THG1 tRNA(His) guanylyltransferase, Saccharomyces cerevisiae

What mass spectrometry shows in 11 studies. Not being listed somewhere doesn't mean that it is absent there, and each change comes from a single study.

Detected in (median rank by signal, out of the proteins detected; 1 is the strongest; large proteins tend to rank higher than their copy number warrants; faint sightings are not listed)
cultured cells — rank 2200 of 4200 (6 studies, 1800 to 3900)

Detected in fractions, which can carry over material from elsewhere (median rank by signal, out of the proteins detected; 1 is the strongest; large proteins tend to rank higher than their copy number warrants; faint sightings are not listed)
cultured cells, 24,000 g pellet — rank 860 of 3400 (1 study)

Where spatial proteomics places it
cytosol — yeast cells

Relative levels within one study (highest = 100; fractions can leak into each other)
fractions of cultured cells: 24,000 g pellet 100, 12,000 g pellet 74, 78,000 g pellet 73, 6,000 g pellet 47, down to 3,000 g pellet 6

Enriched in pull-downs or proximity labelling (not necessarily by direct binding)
HA-PUB1 WT pull-down vs background control pull-down [anti-HA pull-downs from Saccharomyces cerevisiae cell lysates]: 20-fold (n=5)
GFP-Psf2 pull-down vs untagged control, S phase [anti-GFP pull-downs from Saccharomyces cerevisiae cells]: 3.4-fold (n=3)
His-Hsc82 pull-down vs untagged strain pull-down [cobalt-affinity pull-downs from UV-irradiated Saccharomyces cerevisiae W303 cells]: quantified only in His-Hsc82 WT (n=3)
FLAG-tagged Jlp2 pull-down vs HA-tagged Jlp2 control [anti-FLAG pull-downs from Saccharomyces cerevisiae cells]: 12-fold (n=4)